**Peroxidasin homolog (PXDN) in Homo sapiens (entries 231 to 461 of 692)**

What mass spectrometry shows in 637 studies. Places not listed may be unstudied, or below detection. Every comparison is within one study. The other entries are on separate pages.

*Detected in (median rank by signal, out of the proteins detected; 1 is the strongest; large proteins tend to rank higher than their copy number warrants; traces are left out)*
• endometrium [rank 2000 of 4000 (1 study)]
• olfactory neuroepithelial cells [rank 1700 of 2900 (1 study)]
• myocardium [rank 2500 of 6000 (1 study)]
• sonicate fluid [rank 1700 of 2700 (1 study)]
• liver spheroids [rank 2500 of 5900 (1 study)]
• lung tumor [rank 2400 of 5700 (4 studies, 1200 to 2900)]
• neural stem cell spheroids [rank 1700 of 2600 (1 study)]
• OVCAR-3 cells [rank 3000 of 8700 (2 studies)]
• diffuse intrinsic pontine glioma cells [rank 2000 of 3800 (1 study)]
• SH-SY5Y cells [rank 2900 of 8000 (10 studies, middle half 2800 to 3400)]
• Mast97 cells [rank 3100 of 8700 (1 study)]
• LM2 cells [rank 2800 of 7400 (1 study)]
• T47D cells [rank 2600 of 6200 (2 studies, 1900 to 3300)]
• urinary bladder [rank 2200 of 4600 (1 study)]
• PC-3 cells [rank 2800 of 7200 (6 studies, 380 to 3900)]
• HBEC3-KT cells [rank 2300 of 4600 (1 study)]
• adrenal gland [rank 2800 of 6900 (2 studies, 2500 to 3100)]
• temporal artery [rank 2200 of 4200 (1 study)]
• skin [rank 2300 of 4700 (3 studies, 470 to 3200)]
• LM3 cells [rank 2500 of 5300 (1 study)]
• nasal mucosa [rank 2200 of 4000 (1 study)]
• breast [rank 2800 of 6600 (2 studies, 2500 to 3000)]
• left atrium [rank 2500 of 5300 (1 study)]
• NIH:OVCAR-3 cells [rank 2400 of 4900 (1 study)]
• pancreas [rank 2800 of 6400 (3 studies, 2800 to 3600)]
• liver [rank 2400 of 4600 (6 studies, 1100 to 4400)]
• right atrium [rank 2600 of 5200 (2 studies, 2400 to 2700)]
• MDA-MB-231-LM2 cells [rank 2700 of 5600 (1 study)]
• HMC3 cells [rank 3200 of 8100 (2 studies, 1800 to 4600)]
• HFFF-TERT fibroblasts (Homo sapiens with human cytomegalovirus) [rank 2700 of 5800 (1 study)]
• paraganglioma [rank 2100 of 3500 (1 study)]
• CHME3 cells [rank 2200 of 3800 (1 study)]
• tumor [rank 2900 of 6200 (1 study)]
• glioblastoma stem cells [rank 2000 of 2900 (2 studies, 1700 to 2200)]
• brown adipocytes [rank 2000 of 3100 (1 study)]
• low-grade serous ovarian cancer cells [rank 2100 of 3400 (1 study)]
• neural progenitor cells [rank 3200 of 7500 (2 studies, 2400 to 4000)]
• cultured breast cell line [rank 3100 of 6900 (1 study)]
• medulloblastoma tumor [rank 3400 of 8300 (1 study)]
• AC16 cells (Homo sapiens with Severe acute respiratory syndrome coronavirus 2) [rank 2500 of 4400 (1 study)]
• SK-N-BE(2) cells [rank 2800 of 5600 (1 study)]
• MDA-MB-468 cells [rank 2900 of 6200 (4 studies, 1300 to 3900)]
• T-ALL cells [rank 3200 of 7500 (1 study)]
• sperm [rank 2700 of 5000 (3 studies, 1400 to 3600)]
• RPTEC/TERT1 cells [rank 2400 of 4000 (1 study)]
• NT2-D1 cells [rank 2600 of 4800 (1 study)]
• organotypic epidermis [rank 3100 of 6700 (1 study)]
• 22Rv1 cells [rank 2700 of 5100 (1 study)]
• D283 Med cells [rank 3700 of 9600 (1 study)]
• hCMEC/D3 cells [rank 2800 of 5500 (2 studies, 2000 to 3700)]
• colon mucosa [rank 2700 of 4900 (1 study)]
• iPS cells [rank 2400 of 3800 (4 studies, 1900 to 3000)]
• U2OS cells [rank 3300 of 7000 (10 studies, middle half 2100 to 3700)]
• medulloblastoma [rank 3400 of 7700 (2 studies, 3300 to 3500)]
• KCNR cells [rank 3700 of 8700 (1 study)]
• germinal vesicle oocytes [rank 3000 of 6000 (1 study)]
• pericytes [rank 3200 of 6500 (1 study)]
• pericytes (Homo sapiens with Human immunodeficiency virus 1 with Severe acute respiratory syndrome coronavirus 2) [rank 3200 of 6500 (1 study)]
• pericytes (Homo sapiens with Severe acute respiratory syndrome coronavirus 2) [rank 3200 of 6500 (1 study)]
• A673 cells [rank 3100 of 5900 (2 studies, 2600 to 3600)]
• colon organoids [rank 3500 of 7500 (1 study)]
• LS180 cells [rank 4200 of 11000 (1 study)]
• aortic smooth muscle cells [rank 3000 of 5300 (1 study)]
• CuFi-5 cells [rank 2500 of 3700 (1 study)]
• EBC-1 cells [rank 3400 of 7100 (1 study)]
• ERα-CALUX cells [rank 2800 of 4700 (1 study)]
• MAST109 cells [rank 3900 of 8700 (1 study)]
• 143B cells [rank 2800 of 4500 (1 study)]
• pancreatic stellate cells [rank 2700 of 4200 (1 study)]
• occipital artery [rank 2700 of 4200 (1 study)]
• LX-2 cells [rank 3600 of 7300 (2 studies, 3200 to 4100)]
• BT-474 cells [rank 3800 of 7700 (2 studies, 3000 to 4500)]
• head and neck squamous cell carcinoma tumor [rank 4100 of 9200 (1 study)]
• U251 cells [rank 3100 of 5400 (3 studies, 1600 to 3300)]
• HPNE cells [rank 3000 of 4900 (1 study)]
• iPSC-derived astrocytes (Homo sapiens with JC polyomavirus) [rank 3800 of 7600 (1 study)]
• synovial fibroblasts [rank 3300 of 6000 (1 study)]
• BLM cells [rank 3800 of 7700 (1 study)]
• enteroids [rank 3500 of 6300 (1 study)]
• iPSC-derived neurons [rank 3700 of 6900 (3 studies, 3000 to 3800)]
• RPMI 8226 cells [rank 3100 of 4900 (1 study)]
• HSMM-C3 cells [rank 2900 of 4100 (1 study)]
• MCF7 cells [rank 3700 of 6900 (9 studies, middle half 1600 to 4300)]
• NCI-H2030 cells [rank 3200 of 5000 (1 study)]
• KURAMOCHI cells [rank 3300 of 5100 (1 study)]
• NCI-H1568 cells [rank 3900 of 7200 (1 study)]
• keratinocytes [rank 3300 of 4900 (1 study)]
• kidney tubulointerstitium [rank 3900 of 6800 (1 study)]
• gingival fibroblasts (Homo sapiens with Human alphaherpesvirus 1) [rank 3400 of 5200 (1 study)]
• RKO cells [rank 3900 of 7000 (1 study)]
• SK-N-BE(2) cells (Homo sapiens with Human alphaherpesvirus 3) [rank 3500 of 5600 (1 study)]
• HCT116 cells [rank 4500 of 9000 (2 studies, 2400 to 6500)]
• K562 cells [rank 4300 of 8100 (1 study)]
• kidney tubules [rank 3300 of 5000 (1 study)]
• VCaP cells [rank 3800 of 6300 (2 studies, 3500 to 4200)]
• MCF10A cells [rank 4100 of 7400 (3 studies, 2800 to 4300)]
• LPS141 cells [rank 3900 of 6600 (1 study)]
• SK-MEL-28 cells [rank 5000 of 11000 (1 study)]
• Jurkat cells [rank 4500 of 8400 (2 studies, 2800 to 6200)]
• kidney cortex [rank 3900 of 6200 (1 study)]
• pluripotent stem cells [rank 3700 of 5600 (1 study)]
• soleus muscle [rank 3800 of 5800 (1 study)]
• A375 cells [rank 3900 of 6200 (3 studies, 1400 to 4100)]
• anterior lens capsule [rank 3700 of 5500 (1 study)]
• CaOV3 cells [rank 3500 of 5000 (1 study)]
• HT-29 cells [rank 4100 of 6800 (1 study)]
• giant cell tumor of bone cells [rank 4200 of 7000 (1 study)]
• SEM cells [rank 4600 of 8100 (1 study)]
• NCI-H660 cells [rank 4900 of 9500 (1 study)]
• exocrine pancreas [rank 4300 of 6700 (1 study)]
• articular chondrocytes [rank 4500 of 7200 (1 study)]
• Huh7 cells [rank 4900 of 8600 (2 studies, 3900 to 5900)]
• MD55A3 cells [rank 4700 of 7700 (1 study)]
• ovarian clear cell carcinoma cells [rank 4200 of 6100 (1 study)]
• cultured cancer cells [rank 5000 of 8300 (1 study)]
• iPSC-derived macrophages [rank 5300 of 9100 (1 study)]
• RCC4 cells [rank 4400 of 6300 (1 study)]
• HEK293 cells [rank 5200 of 8800 (6 studies, 3700 to 6200)]
• HEK293T cells [rank 4500 of 6600 (4 studies, 3000 to 5400)]
• NB1 cells [rank 5400 of 8300 (2 studies, 4200 to 6700)]
• SK-MEL-147 cells [rank 5300 of 8000 (1 study)]
• HT-1080 cells [rank 5500 of 8200 (1 study)]
• Merkel cell carcinoma xenograft tumor (Homo sapiens with Mus musculus) [rank 6300 of 11000 (1 study)]
• iPSC-derived dopaminergic neurons [rank 5800 of 8800 (1 study)]

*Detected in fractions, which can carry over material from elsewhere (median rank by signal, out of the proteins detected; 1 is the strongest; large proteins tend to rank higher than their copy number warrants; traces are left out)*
• HEK293T cells, culture medium [rank 16 of 1600 (1 study)]
• cancer-associated fibroblasts, culture medium [rank 20 of 2300 (2 studies, 16 to 23)]
• RPE-1 cells, culture medium [rank 9 of 410 (1 study)]
• MDA-MB-468 cells, culture medium [rank 29 of 2400 (1 study)]
• LN-18 cells, culture medium [rank 14 of 510 (1 study)]
• WI-26 fibroblasts, culture medium [rank 29 of 2000 (1 study)]
• blood vessel organoids, secretome [rank 15 of 510 (1 study)]
• MDA-MB-231 cells, culture medium [rank 34 of 2300 (4 studies, 11 to 390)]
• Man-13 embryonic stem cells, culture medium [rank 44 of 2300 (1 study)]
• HCC4006 cells, culture medium [rank 27 of 850 (1 study)]
• lung cancer cell lines, culture medium [rank 63 of 4100 (1 study)]
• brain microvascular endothelial cells, extracellular vesicles [rank 48 of 2200 (2 studies, 48 to 49)]
• breast fibroblasts, extracellular vesicles [rank 36 of 1100 (1 study)]
• amniotic mesenchymal stem cells, culture medium [rank 34 of 970 (1 study)]
• bone marrow mesenchymal stem cells, culture medium [rank 34 of 870 (1 study)]
• stem cells from human exfoliated deciduous teeth, culture medium [rank 53 of 2100 (1 study)]
• mesenchymal stem cells, culture medium [rank 36 of 950 (1 study)]
• HUVEC, culture medium [rank 75 of 3100 (1 study)]
• MCF-7 cells, extracellular vesicles [rank 63 of 2100 (3 studies, 26 to 390)]
• dental pulp stem cells, culture medium [rank 73 of 2300 (1 study)]
• U251 cells, culture medium [rank 23 of 200 (1 study)]
• H1703 cells, culture medium [rank 54 of 1100 (1 study)]
• adipocytes, culture medium [rank 67 of 1600 (1 study)]
• nasal epithelial cells, mucus [rank 110 of 4000 (1 study)]
• mesenchymal stromal cells, extracellular vesicles [rank 81 of 2200 (1 study)]
• RPE-1 cells, cell-derived extracellular matrix [rank 61 of 1200 (1 study)]
• IMR-90 cells, culture medium [rank 31 of 270 (1 study)]
• vascular smooth muscle cells, extracellular vesicles [rank 53 of 740 (1 study)]
• induced pluripotent stem cells, culture medium [rank 78 of 1600 (1 study)]
• lung fibroblasts, extracellular matrix [rank 61 of 850 (1 study)]
• LN-229 cells, culture medium [rank 30 of 200 (1 study)]
• HNSCC cell lines, culture medium [rank 120 of 3000 (1 study)]
• HEK293 cells, culture medium [rank 98 of 1900 (2 studies, 93 to 100)]
• NB-19 cells, culture medium [rank 64 of 750 (1 study)]
• HBEC34-KT cells, culture medium [rank 88 of 1400 (1 study)]
• H2228 cells, culture medium [rank 87 of 1300 (1 study)]
• vascular smooth muscle cells, extracellular matrix [rank 53 of 480 (1 study)]
• adipose-derived mesenchymal stromal cells, culture medium [rank 150 of 3700 (2 studies, 63 to 240)]
• HS-5 cells, culture medium [rank 110 of 1900 (1 study)]
• bronchial epithelial cells, mucus [rank 160 of 4000 (1 study)]
• kidney organoids, extracellular matrix [rank 160 of 3500 (1 study)]
• ASC52telo cells, extracellular vesicles [rank 160 of 3700 (1 study)]
• LNCaP cells, extracellular vesicles [rank 170 of 3800 (1 study)]
• H3255 cells, culture medium [rank 80 of 840 (1 study)]
• trophectoderm stem cells, extracellular vesicles [rank 130 of 2300 (1 study)]
• LAPC-4 cells, extracellular vesicles [rank 210 of 5600 (1 study)]
• bone marrow mesenchymal stromal cells, culture medium [rank 120 of 1900 (1 study)]
• keratinocytes, culture medium [rank 110 of 1400 (2 studies, 66 to 150)]
• glioma cells, extracellular vesicles [rank 90 of 980 (1 study)]
• JEG-3 cells, extracellular vesicles [rank 120 of 1600 (1 study)]
• HPDE H6c7 cells, culture medium [rank 65 of 510 (1 study)]
• adipose-derived stem cells, culture medium [rank 82 of 700 (1 study)]
• LN-308 cells, culture medium [rank 100 of 1100 (1 study)]
• amniotic epithelial cells, culture medium [rank 97 of 890 (1 study)]
• HCC4011 cells, culture medium [rank 100 of 850 (1 study)]
• hTERT-RPE1 cells, culture medium [rank 84 of 540 (1 study)]
• AC16 cells, extracellular vesicles [rank 160 of 2000 (1 study)]
• fibroblasts, culture medium [rank 110 of 970 (2 studies, 10 to 220)]
• Kelly cells, culture medium [rank 97 of 690 (1 study)]
• pancreatic stellate cells, cell surface [rank 160 of 1800 (1 study)]
• colorectal cancer cell lines, culture medium [rank 240 of 4100 (1 study)]
• iPSC-derived cardiac fibroblast matrix, decellularized extracellular matrix [rank 290 of 5700 (1 study)]
• T98G cells, culture medium [rank 82 of 450 (1 study)]
• MDA-MB-231 cells, extracellular vesicles [rank 170 of 1800 (4 studies, 61 to 510)]
• cardiac progenitor cells, extracellular vesicles [rank 120 of 960 (2 studies, 20 to 230)]
• MRC-5 cells, extracellular vesicles [rank 120 of 830 (1 study)]
• HPDE cells, culture medium [rank 180 of 2000 (1 study)]
• endometrial stromal cells, culture medium [rank 110 of 620 (1 study)]
• dermal fibroblasts, culture medium [rank 170 of 1500 (2 studies, 120 to 230)]
• fibroblasts, organelles [rank 380 of 6700 (1 study)]
• fibroblasts, organelles (Homo sapiens with Murine respirovirus) [rank 410 of 6700 (1 study)]
• pancreatic stellate cells, culture medium [rank 230 of 2100 (1 study)]
• pancreatic cancer cell lines, culture medium [rank 350 of 4100 (1 study)]
• endothelial cells, extracellular vesicles [rank 180 of 1100 (1 study)]
• SH-SY5Y cells, mitochondria [rank 320 of 3000 (1 study)]
• JEG-3 cells, extracellular vesicles (Homo sapiens with Zika virus) [rank 240 of 1600 (1 study)]
• cancer-associated myofibroblasts, culture medium [rank 190 of 1000 (1 study)]
• HFFF-TERT fibroblasts, cell surface [rank 210 of 1200 (1 study)]
• bronchial epithelial cells, apical secretome [rank 150 of 500 (1 study)]
• HPDE6-C7 cells, cell-derived extracellular matrix [rank 160 of 570 (1 study)]
• HCT116 cells, culture medium [rank 350 of 2500 (1 study)]
• kidney organoids, cellular fraction [rank 460 of 4100 (1 study)]
• HCC4018 cells, culture medium [rank 280 of 1500 (1 study)]
• trophectoderm stem cells, cell surface [rank 230 of 1000 (1 study)]
• U2OS cells, mitochondria [rank 340 of 2100 (1 study)]
• iPSC-derived cardiomyocytes, culture medium [rank 300 of 1500 (1 study)]
• SH-SY5Y cells, cell surface [rank 370 of 2300 (1 study)]
• HEK293T cells, extracellular vesicles [rank 380 of 2300 (4 studies, 140 to 410)]
• NCI-H2081 cells, culture medium [rank 300 of 1400 (1 study)]
• 16HBE14o- cells, extracellular vesicles [rank 230 of 830 (1 study)]
• cerebral organoids, extracellular vesicles [rank 280 of 1300 (1 study)]
• cerebrospinal fluid, extracellular vesicles [rank 290 of 1300 (1 study)]
• breast cancer cell lines, culture medium [rank 310 of 1500 (1 study)]
• SUP-B15 cells, cell surface [rank 400 of 2300 (1 study)]
• TOM-1 cells, cell surface [rank 410 of 2300 (1 study)]
• HUVEC, extracellular matrix deposit [rank 350 of 1700 (1 study)]
• PC-3 cells, extracellular vesicles [rank 270 of 1000 (3 studies, 170 to 390)]
• placental mesenchymal stromal cells, extracellular vesicles [rank 260 of 880 (1 study)]
• HF-TERT fibroblasts, cell surface (Homo sapiens with human cytomegalovirus) [rank 370 of 1700 (1 study)]
• glioblastoma cells, culture medium [rank 440 of 2400 (1 study)]
• RS4;11 cells, cell surface [rank 480 of 2600 (1 study)]
• MCF7 cells, membrane and organelle fraction [rank 410 of 1800 (1 study)]
• myotubes, culture medium [rank 480 of 2500 (1 study)]
• virions (Human betaherpesvirus 5 with Homo sapiens) [rank 430 of 1800 (1 study)]
• 3D bone model, culture medium [rank 510 of 2300 (1 study)]
• engineered vascular tissue, ECM-enriched extract (guanidine) [rank 960 of 7800 (1 study)]
• colorectal cancer organoids, culture medium [rank 710 of 3700 (1 study)]